## Polar metabolites in vehicle-treated ICC13-7 intrahepatic cholangiocarcinoma xenografts in mice

ICC13-7 is a patient-derived human intrahepatic cholangiocarcinoma model used to study oncogenic FGFR2 signalling. Here it was grown as xenograft tumours in mice that received vehicle daily for 7 days. Tumours were collected 4 h after the last dose and snap-frozen. Polar metabolites were taken from a chloroform–methanol–water extraction and measured by HILIC LC-MS.

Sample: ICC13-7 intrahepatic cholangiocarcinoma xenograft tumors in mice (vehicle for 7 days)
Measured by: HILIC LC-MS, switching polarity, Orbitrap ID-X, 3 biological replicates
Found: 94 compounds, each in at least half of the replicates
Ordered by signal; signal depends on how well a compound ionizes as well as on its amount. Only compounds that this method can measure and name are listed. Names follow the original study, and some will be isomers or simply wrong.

Rank,Molecule
1,Lactic acid
2,Acetylcarnitine
3,Creatine
4,Proline
5,Adenosine
6,Valine
7,Glutamic acid
8,Glutamine
9,Phenylalanine
10,Citric acid
11,Arginine
12,Leucine
13,Methionine
14,Malic acid
15,Isoleucine
16,Glutathione
17,Tryptophan
18,Phosphocreatine
19,Pyruvic acid
20,Aspartic acid
21,Succinic acid
22,Alanine
23,Tyrosine
24,Citrulline
25,Histidine
26,Lysine
27,Threonine
28,AMP
29,2-Oxoglutaric acid
30,Uracil
31,Cytosine
32,ADP
33,Fumaric acid
34,Glycine
35,Inositol
36,Aconitic acid
37,Hexose phosphate
38,Glutathione disulfide
39,Asparagine
40,Guanosine
41,UTP
42,ATP
43,Serine
44,Itaconic acid
45,Pantothenic acid
46,Ornithine
47,UDP
48,UDP-N-acetylglucosamine
49,UMP
50,Glycerol
51,UDP-Glucose
52,3-Aminoisobutyric acid
53,GDP
54,NAD+
55,"Fructose 1,6-bisphosphate"
56,dGMP
57,CTP
58,CMP
59,N-Acetylneuraminic acid
60,GMP
61,3-Phosphoglyceric acid
62,Beta-alanine
63,GTP
64,Sedoheptulose 7-phosphate
65,Phenylpyruvic acid
66,Glucose
67,Pentose phosphate
68,6-Phosphogluconic acid
69,CDP
70,N-Acetylglucosamine 1-phosphate
71,Mevalonic acid
72,Glucosamine 6-phosphate
73,Nicotinic acid
74,Glucuronic acid
75,IMP
76,Dihydrouracil
77,Thymine
78,Uridine
79,Thymidine
80,dAMP
81,Phosphoenolpyruvic acid
82,Glyoxylic acid
83,dTMP
84,dCMP
85,Erythrose 4-phosphate
86,NADPH
87,NADP+
88,dTTP
89,Deoxyribose 5-phosphate
90,Acetyl-CoA
91,dCTP
92,Xanthine
93,dATP
94,dCDP

Lactic acid, acetylcarnitine and creatine give the strongest signals, followed by amino acids and TCA-cycle acids such as citric and malic acid, which fits a glycolytic tumour tissue. The tumours contain mouse stroma and blood, so the metabolites cannot be assigned to the human cancer cells alone. Signal strength also depends on how well each compound ionises, so it is only a rough guide to relative amounts.